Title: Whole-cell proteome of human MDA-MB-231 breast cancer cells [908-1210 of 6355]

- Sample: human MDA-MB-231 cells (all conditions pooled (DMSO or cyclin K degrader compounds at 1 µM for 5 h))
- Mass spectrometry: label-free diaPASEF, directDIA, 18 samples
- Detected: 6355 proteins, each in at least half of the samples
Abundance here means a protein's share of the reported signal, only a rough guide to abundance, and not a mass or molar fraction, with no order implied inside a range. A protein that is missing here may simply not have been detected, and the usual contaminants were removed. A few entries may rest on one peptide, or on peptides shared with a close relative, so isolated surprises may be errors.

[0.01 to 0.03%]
ATP-binding cassette sub-family F member 2 (ABCF2); Acetyl-CoA acetyltransferase, cytosolic (ACAT2); Low molecular weight phosphotyrosine protein phosphatase (ACP1); Fatty acid CoA ligase Acsl3 (ACSL3); Actin-like protein 6A (ACTL6A); Adipose-secreted signaling protein (ADISSP); Proteasomal ubiquitin receptor ADRM1 (ADRM1); Adenylosuccinate lyase (ADSL); AH receptor-interacting protein (AIP); Adenylate kinase 2, mitochondrial (AK2).
Aldo-keto reductase family 1 member B1 (AKR1B1); Fructose-bisphosphate aldolase C (ALDOC); Alpha-1,2-mannosyltransferase ALG9 (ALG9); AP-1 complex subunit beta-1 (AP1B1); AP-1 complex subunit gamma-1 (AP1G1); AP-1 complex subunit mu-1 (AP1M1); AP-2 complex subunit alpha-1 (AP2A1); Apoptosis inhibitor 5 (API5); Adenine phosphoribosyltransferase (APRT); ADP-ribosylation factor 6 (ARF6).
ADP-ribosylation factor GTPase-activating protein 1 (ARFGAP1); Rho GTPase-activating protein 1 (ARHGAP1); Rho guanine nucleotide exchange factor 1 (ARHGEF1); ADP-ribosylation factor-like protein 3 (ARL3); Actin-related protein 2/3 complex subunit 5-like protein (ARPC5L); Asparagine synthetase [glutamine-hydrolyzing] (ASNS); Bifunctional purine biosynthesis protein ATIC (ATIC); Sodium/potassium-transporting ATPase subunit beta-3 (ATP1B3); ATP synthase F(1) complex subunit delta, mitochondrial (ATP5F1D); ATP synthase F(0) complex subunit g, mitochondrial (ATP5MG).
ATP synthase peripheral stalk subunit OSCP, mitochondrial (ATP5PO); V-type proton ATPase catalytic subunit A (ATP6V1A); V-type proton ATPase subunit G 1 (ATP6V1G1); Ataxin-2-like protein (ATXN2L); BAG family molecular chaperone regulator 2 (BAG2); Apoptosis regulator BAX (BAX); B-cell receptor-associated protein 31 (BCAP31); Breast cancer anti-estrogen resistance protein 1 (BCAR1); Breast cancer anti-estrogen resistance protein 3 (BCAR3); Pre-mRNA-splicing factor SPF27 (BCAS2).
BRCA2 and CDKN1A-interacting protein (BCCIP); Bleomycin hydrolase (BLMH); BolA-like protein 2 (BOLA2); 3'(2'),5'-bisphosphate nucleotidase 1 (BPNT1); BRO1 domain-containing protein BROX (BROX); Transcription factor BTF3 homolog 4 (BTF3L4); Adenylyl cyclase-associated protein 2 (CAP2); Calcium-regulated heat-stable protein 1 (CARHSP1); Cysteine--tRNA ligase, cytoplasmic (CARS1); Caspase-3 (CASP3).
Caveolae-associated protein 3 (CAVIN3); Coiled-coil domain-containing protein 12 (CCDC12); CD81 antigen (CD81); Cyclin-dependent kinase 2 (CDK2); Protein CDV3 homolog (CDV3); Cilia- and flagella-associated protein 47 (CFAP47); Chromodomain-helicase-DNA-binding protein 4 (CHD4); Charged multivesicular body protein 5 (CHMP5); Cytosolic non-specific dipeptidase (CNDP2); Protein canopy homolog 3 (CNPY3).
COP9 signalosome complex subunit 3 (COPS3); Oxygen-dependent coproporphyrinogen-III oxidase, mitochondrial (CPOX); Cleavage and polyadenylation specificity factor subunit 2 (CPSF2); Cleavage and polyadenylation specificity factor subunit 7 (CPSF7); CREB/ATF bZIP transcription factor (CREBZF); Cysteine-rich PDZ-binding protein (CRIPT); Adapter molecule crk (CRK); Crk-like protein (CRKL); Cleavage stimulation factor subunit 2 (CSTF2); C-terminal-binding protein 1 (CTBP1).
Catenin delta-1 (CTNND1); Protein CutA (CUTA); Dynactin subunit 1 (DCTN1); Putative hydrolase DDAH2 (DDAH2); D-dopachrome decarboxylase (DDT); ATP-dependent RNA helicase DDX18 (DDX18); Probable ATP-dependent RNA helicase DDX46 (DDX46); Density-regulated protein (DENR); Dihydrofolate reductase (DHFR); ATP-dependent RNA helicase DHX8 (DHX8).
H/ACA ribonucleoprotein complex subunit DKC1 (DKC1); Dihydrolipoyllysine-residue acetyltransferase component of pyruvate dehydrogenase complex, mitochondrial (DLAT); Dihydrolipoyl dehydrogenase, mitochondrial (DLD); DnaJ homolog subfamily A member 2 (DNAJA2); DnaJ homolog subfamily C member 7 (DNAJC7); Dolichol-phosphate mannosyltransferase subunit 1 (DPM1); Dipeptidyl peptidase 3 (DPP3); Dipeptidyl peptidase 9 (DPP9); Protein Dr1 (DR1); Developmentally-regulated GTP-binding protein 1 (DRG1).
Enoyl-CoA hydratase, mitochondrial (ECHS1); Proteasome adapter and scaffold protein ECM29 (ECPAS); Enhancer of mRNA-decapping protein 4 (EDC4); Eukaryotic translation elongation factor 1 epsilon-1 (EEF1E1); EF-hand domain-containing protein D2 (EFHD2); Epidermal growth factor receptor (EGFR); Eukaryotic translation initiation factor 1A, X-chromosomal (EIF1AX); Eukaryotic translation initiation factor 2A (EIF2A); Eukaryotic initiation factor 4A-II (EIF4A2); Eukaryotic translation initiation factor 4 gamma 3 (EIF4G3).
Eukaryotic translation initiation factor 5B (EIF5B); Enolase-phosphatase E1 (ENOPH1); Ephrin type-A receptor 2 (EPHA2); Epidermal growth factor receptor kinase substrate 8-like protein 2 (EPS8L2); Exosome complex component RRP40 (EXOSC3); Protein NOXP20 (FAM114A1); Constitutive coactivator of PPAR-gamma-like protein 1 (FAM120A); Protein FAM50A (FAM50A); Protein FAM50B (FAM50B); Phenylalanine--tRNA ligase beta subunit (FARSB).
Protein flightless-1 homolog (FLII); RNA-binding protein FXR1 (FXR1); Polypeptide N-acetylgalactosaminyltransferase 2 (GALNT2); Stalled ribosome sensor GCN1 (GCN1); ATPase GET3 (GET3); Glutamine--fructose-6-phosphate aminotransferase [isomerizing] 1 (GFPT1); ADP-ribosylation factor-binding protein GGA1 (GGA1); Gamma-glutamylcyclotransferase (GGCT); Beta-galactosidase (GLB1); Glutaredoxin-1 (GLRX).
Guanine nucleotide-binding protein G(I)/G(S)/G(O) subunit gamma-12 (GNG12); Guanine nucleotide-binding protein-like 3 (GNL3); N-acetylglucosamine-6-sulfatase (GNS); Retinoic acid-induced protein 3 (GPRC5A); Growth factor receptor-bound protein 2 (GRB2); GrpE protein homolog 1, mitochondrial (GRPEL1); Glutamate-rich WD repeat-containing protein 1 (GRWD1); Gasdermin-E (GSDME); Glutathione S-transferase Mu 3 (GSTM3); General transcription factor IIF subunit 2 (GTF2F2).
Hydroxyacyl-coenzyme A dehydrogenase, mitochondrial (HADH); HBS1-like protein (HBS1L); Histone deacetylase 2 (HDAC2); Heme-binding protein 1 (HEBP1); Hexokinase-1 (HK1); Peroxisomal multifunctional enzyme type 2 (HSD17B4); E3 ubiquitin-protein ligase HUWE1 (HUWE1); Immediate early response gene 5 protein (IER5); Interferon-induced protein with tetratricopeptide repeats 3 (IFIT3); Inositol monophosphatase 1 (IMPA1).
Importin-8 (IPO8); Integrin alpha-5 (ITGA5); Integrin alpha-6 (ITGA6); Jupiter microtubule associated homolog 2 (JPT2); Kinesin light chain 2 (KLC2); Kinesin light chain 4 (KLC4); LIM domain-containing protein 1 (LIMD1); Vesicular integral-membrane protein VIP36 (LMAN2); Leucyl-cystinyl aminopeptidase (LNPEP); U6 snRNA-associated Sm-like protein LSm8 (LSM8).
Putative RNA-binding protein Luc7-like 2 (LUC7L2); Protein mago nashi homolog 2 (MAGOHB); Dual specificity mitogen-activated protein kinase kinase 1 (MAP2K1); Mitogen-activated protein kinase 1 (MAPK1); Methionine adenosyltransferase 2 subunit beta (MAT2B); DNA replication licensing factor MCM2 (MCM2); DNA replication licensing factor MCM7 (MCM7); Microsomal glutathione S-transferase 1 (MGST1); ATP synthase F(0) complex subunit a (MT-ATP6); Myb-binding protein 1A (MYBBP1A).
NEDD8-activating enzyme E1 regulatory subunit (NAE1); Alpha-soluble NSF attachment protein (NAPA); Asparagine--tRNA ligase, cytoplasmic (NARS1); Na(+)/H(+) exchange regulatory cofactor NHE-RF1 (NHERF1); H/ACA ribonucleoprotein complex subunit 2 (NHP2); Nucleoside diphosphate kinase A (NME1); Glycylpeptide N-tetradecanoyltransferase 1 (NMT1); Puromycin-sensitive aminopeptidase (NPEPPS); Nuclear protein localization protein 4 homolog (NPLOC4); Vesicle-fusing ATPase (NSF).
Cleavage and polyadenylation specificity factor subunit 5 (NUDT21); Nuclear pore complex protein Nup107 (NUP107); Nuclear pore complex protein Nup85 (NUP85); Nuclear pore complex protein Nup88 (NUP88); Nuclear pore complex protein Nup93 (NUP93); Oxysterol-binding protein-related protein 3 (OSBPL3); Prolyl 4-hydroxylase subunit alpha-1 (P4HA1); P62158; Polyadenylate-binding protein 4 (PABPC4); Polyadenylate-binding protein 2 (PABPN1).
PALM2-AKAP2 fusion protein (PALM2AKAP2); Protein-L-isoaspartate(D-aspartate) O-methyltransferase (PCMT1); PEST proteolytic signal-containing nuclear protein (PCNP); 2',5'-phosphodiesterase 12 (PDE12); PDZ and LIM domain protein 1 (PDLIM1); PDZ and LIM domain protein 5 (PDLIM5); Xaa-Pro dipeptidase (PEPD); Phosphoribosylformylglycinamidine synthase (PFAS); Prefoldin subunit 1 (PFDN1); Prefoldin subunit 5 (PFDN5).
Phosphopentomutase (PGM2); PHD finger-like domain-containing protein 5A (PHF5A); Phytanoyl-CoA dioxygenase domain-containing protein 1 (PHYHD1); Phospholipase A-2-activating protein (PLAA); Pleckstrin homology domain-containing family A member 2 (PLEKHA2); Podocalyxin (PODXL); DNA polymerase epsilon subunit 3 (POLE3); DNA-directed RNA polymerase I subunit RPA2 (POLR1B); Inorganic pyrophosphatase 2, mitochondrial (PPA2); Suppressor of SWI4 1 homolog (PPAN).
Protein phosphatase 1G (PPM1G); Serine/threonine-protein phosphatase 2A 55 kDa regulatory subunit B alpha isoform (PPP2R2A); cAMP-dependent protein kinase type I-alpha regulatory subunit (PRKAR1A); U4/U6 small nuclear ribonucleoprotein Prp4 (PRPF4); Pre-mRNA-processing-splicing factor 8 (PRPF8); Protein PRRC2C (PRRC2C); Proteasome subunit beta type-7 (PSMB7); 26S proteasome non-ATPase regulatory subunit 13 (PSMD13); 26S proteasome non-ATPase regulatory subunit 14 (PSMD14); 26S proteasome non-ATPase regulatory subunit 8 (PSMD8).
26S proteasome non-ATPase regulatory subunit 9 (PSMD9); Polypyrimidine tract-binding protein 2 (PTBP2); Serine/threonine-protein phosphatase 2A activator (PTPA); Tyrosine-protein phosphatase non-receptor type 1 (PTPN1); Tyrosine-protein phosphatase non-receptor type 11 (PTPN11); Paxillin (PXN); Glycogen phosphorylase, liver form (PYGL); Glutamine--tRNA ligase (QARS1); Ras-related protein Rab-10 (RAB10); E3 ubiquitin-protein ligase RAD18 (RAD18).
DNA repair protein RAD50 (RAD50); RNA-binding protein Raly (RALY); RNA-binding protein 4 (RBM4); Protein RCC2 (RCC2); REST corepressor 1 (RCOR1); Oligoribonuclease, mitochondrial (REXO2); GTP-binding protein Rheb (RHEB); Rho-related GTP-binding protein RhoG (RHOG); Aminopeptidase B (RNPEP); RNA-binding protein with serine-rich domain 1 (RNPS1).
Replication protein A 32 kDa subunit (RPA2); Dolichyl-diphosphooligosaccharide--protein glycosyltransferase subunit 2 (RPN2); Regulation of nuclear pre-mRNA domain-containing protein 1B (RPRD1B); Small ribosomal subunit protein uS19 (RPS15); Ribonucleoside-diphosphate reductase subunit M2 (RRM2); Ribosomal L1 domain-containing protein 1 (RSL1D1); RNA transcription, translation and transport factor protein (RTRAF); Scaffold attachment factor B2 (SAFB2); Syntenin-1 (SDCBP); Succinate dehydrogenase [ubiquinone] iron-sulfur subunit, mitochondrial (SDHB).
SEC23-interacting protein (SEC23IP); Protein transport protein Sec24C (SEC24C); Protein transport protein Sec24D (SEC24D); Splicing factor 1 (SF1); Splicing factor 3A subunit 1 (SF3A1); Splicing factor 3B subunit 6 (SF3B6); Signal-induced proliferation-associated 1-like protein 1 (SIPA1L1); SRA stem-loop-interacting RNA-binding protein, mitochondrial (SLIRP); Structural maintenance of chromosomes protein 2 (SMC2); Structural maintenance of chromosomes protein 3 (SMC3).
Spermine synthase (SMS); U2 small nuclear ribonucleoprotein A' (SNRPA1); Small nuclear ribonucleoprotein Sm D1 (SNRPD1); Putative small nuclear ribonucleoprotein G-like protein 15 (SNRPGP15/SNRPG); Sorting nexin-3 (SNX3); Sorting nexin-5 (SNX5); Superoxide dismutase [Mn], mitochondrial (SOD2); C-Jun-amino-terminal kinase-interacting protein 4 (SPAG9); Signal recognition particle subunit SRP68 (SRP68); Signal recognition particle subunit SRP72 (SRP72).
SRSF protein kinase 1 (SRPK1); Serrate RNA effector molecule homolog (SRRT); Serine/arginine-rich splicing factor 5 (SRSF5); Translocon-associated protein subunit gamma (SSR3); Signal transducing adapter molecule 1 (STAM); Signal transducer and activator of transcription 3 (STAT3); Stomatin-like protein 2, mitochondrial (STOML2); Succinate--CoA ligase [ADP/GDP-forming] subunit alpha, mitochondrial (SUCLG1); Protein SGT1 homolog (SUGT1); Transcription elongation factor SPT5 (SUPT5H).
Treacle protein (TCOF1); Very-long-chain enoyl-CoA reductase (TECR); THO complex subunit 1 (THOC1); Thymidine kinase, cytosolic (TK1); Talin-2 (TLN2); Thioredoxin-related transmembrane protein 1 (TMX1); Mitochondrial import receptor subunit TOM22 homolog (TOMM22); Mitochondrial import receptor subunit TOM40 homolog (TOMM40); Torsin-1A-interacting protein 1 (TOR1AIP1); Tropomyosin alpha-1 chain (TPM1).
Tripeptidyl-peptidase 2 (TPP2); E3 ubiquitin/ISG15 ligase TRIM25 (TRIM25); Activating signal cointegrator 1 (TRIP4); Tetratricopeptide repeat protein 1 (TTC1); Tubulin beta-2A chain (TUBB2A); Tubulin gamma-1 chain (TUBG1); Twinfilin-2 (TWF2); Thioredoxin domain-containing protein 12 (TXNDC12); SUMO-activating enzyme subunit 2 (UBA2); Ubiquitin-conjugating enzyme E2 E1 (UBE2E1).
Ubiquitin-conjugating enzyme E2 S (UBE2S); Ubiquilin-1 (UBQLN1); Ubiquitin carboxyl-terminal hydrolase isozyme L3 (UCHL3); Uridine-cytidine kinase 1 (UCK1); UDP-glucose 6-dehydrogenase (UGDH); Uroporphyrinogen decarboxylase (UROD); General vesicular transport factor p115 (USO1); Utrophin (UTRN); Vesicle-associated membrane protein 3 (VAMP3); Methylosome protein WDR77 (WDR77).
Serine/threonine-protein kinase WNK1 (WNK1); Exportin-1 (XPO1); Transcriptional coactivator YAP1 (YAP1).